## Sus scrofa USP15 Ubiquitin carboxyl-terminal hydrolase

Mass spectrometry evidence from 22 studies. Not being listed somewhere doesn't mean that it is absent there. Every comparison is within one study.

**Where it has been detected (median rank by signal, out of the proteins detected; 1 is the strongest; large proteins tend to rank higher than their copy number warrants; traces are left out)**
  longissimus dorsi muscle | no. 420 of 5100 (1 study)
  pituitary gland | no. 920 of 6400 (1 study)
  peripheral blood mononuclear cells | no. 790 of 2800 (1 study)
  fermented sausage (Sus scrofa with Lactococcus lactis) | no. 750 of 1900 (1 study)
  pancreatic ductal organoids | no. 1700 of 8300 (1 study)
  cerebral cortex | no. 1400 of 4600 (1 study)
  ileum | no. 1200 of 3300 (1 study)
  endometrium | no. 1700 of 5100 (1 study)
  jejunum | no. 1400 of 3500 (1 study)
  left atrium | no. 1700 of 5200 (1 study)
  left ventricle | no. 1700 of 5000 (1 study)
  liver | no. 1800 of 5600 (1 study)
  right ventricle | no. 1800 of 5000 (1 study)
  caudate nucleus | no. 1800 of 5100 (1 study)
  right atrium | no. 1800 of 5200 (1 study)
  heart | no. 960 of 1400 (1 study)
  skeletal muscle | no. 1400 of 3000 (1 study)
  anterior pituitary cells | no. 2300 of 6400 (1 study)
  distal colon | no. 1600 of 3200 (1 study)
  granulosa cells | no. 1800 of 3700 (2 studies, 1700 to 1900)
  lung lower lobe | no. 1800 of 3200 (1 study)
  breast | no. 1500 of 2200 (1 study)
  lung upper lobe | no. 1800 of 2900 (1 study)
  proximal colon | no. 2000 of 3500 (1 study)
  duodenum | no. 2000 of 3500 (1 study)
  heart left ventricle | no. 2100 of 3500 (1 study)
  pancreas | no. 3100 of 6500 (2 studies, 2800 to 3500)
  lung | no. 3200 of 6100 (1 study)
  lung | no. 3200 of 4600 (1 study)

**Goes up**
  6 months vs 0 months old, large-body Lijiang pigs [longissimus dorsi muscle of large-body Lijiang pigs]: 1.9-fold (n=3)
  6 months vs 0 months old, small-body Lijiang pigs [longissimus dorsi muscle of small-body Lijiang pigs]: 1.7-fold (n=3)